## PF3D7_0809700 (RuvB-like helicase) in Plasmodium falciparum [Q8IAT2]

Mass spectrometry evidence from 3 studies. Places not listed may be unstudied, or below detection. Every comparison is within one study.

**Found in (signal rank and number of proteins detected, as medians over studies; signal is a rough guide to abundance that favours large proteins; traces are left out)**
- asexual blood stage (Plasmodium falciparum with Homo sapiens) [#400 of 5900 (1 study)]
- cultured cells [#560 of 4100 (1 study)]
- stage V gametocytes [#1000 of 2300 (1 study)]
- gametocytes [#2800 of 4700 (1 study)]

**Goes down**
- Plasmodium falciparum gametocytes in cultured human red blood cells | GD1 knockout vs wild type, day 3 | 2.4x (n=5)
- Plasmodium falciparum gametocytes in cultured human red blood cells | GD1 knockout vs wild type, day 5 | 3.5x (n=5)
- Plasmodium falciparum IGP2 gametocytes in cultured human red blood cells | DPL deletion vs wild type, day 6 | 4.7x (n=4)
- Plasmodium falciparum IGP2 gametocytes in cultured human red blood cells | DPL deletion vs wild type, day 9 | 7.6x (n=4)
- Plasmodium falciparum IGP2 gametocytes in cultured human red blood cells | DPL deletion vs wild type, day 12 | 8.3x (n=4)